Title: Amuc_0165 (Twitching motility protein) in Akkermansia muciniphila

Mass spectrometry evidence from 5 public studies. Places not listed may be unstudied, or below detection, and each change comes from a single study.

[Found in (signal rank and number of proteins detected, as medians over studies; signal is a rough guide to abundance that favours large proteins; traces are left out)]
- cultured cells | #320 of 710 (3 studies, 240 to 390)
- feces (Mus musculus with Bacteroides caecimuris with Akkermansia muciniphila) | #1200 of 3900 (1 study)

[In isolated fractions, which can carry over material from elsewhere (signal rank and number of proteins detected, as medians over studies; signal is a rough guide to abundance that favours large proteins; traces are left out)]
- cultured cells, EV-free supernatant | #280 of 1000 (1 study)

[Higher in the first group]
- added Akkermansia muciniphila vs Bacteroides caecimuris alone, in control mice — feces of gnotobiotic mice colonized with Bacteroides caecimuris — quantified only in wild type, +Akkermansia (n=6)
- added Akkermansia muciniphila vs Bacteroides caecimuris alone, in Hsp60-deleted mice — feces of gnotobiotic mice colonized with Bacteroides caecimuris — quantified only in Hsp60 deletion, +Akkermansia (n=6)

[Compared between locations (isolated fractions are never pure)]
- extracellular vesicles vs EV-free supernatant — secreted fractions of Akkermansia muciniphila culture medium — 3-fold lower (n=3)